**Streptomyces coelicolor SCO4058 ATPase**

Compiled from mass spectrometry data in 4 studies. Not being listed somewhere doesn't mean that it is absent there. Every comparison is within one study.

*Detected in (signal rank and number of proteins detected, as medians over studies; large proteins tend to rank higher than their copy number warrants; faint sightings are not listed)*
• cultured cells [rank 770 of 1900 (3 studies, 590 to 970)]

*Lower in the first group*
• Streptomyces coelicolor colonies grown on SFM agar | strain 2H1I vs wild type | 2× (n=3)
• Streptomyces coelicolor colonies grown on SFM agar | strain 9H1A vs wild type | 1.9× (n=3)
• Streptomyces coelicolor colonies grown on SFM agar | strain 9H1B vs wild type | 1.8× (n=3)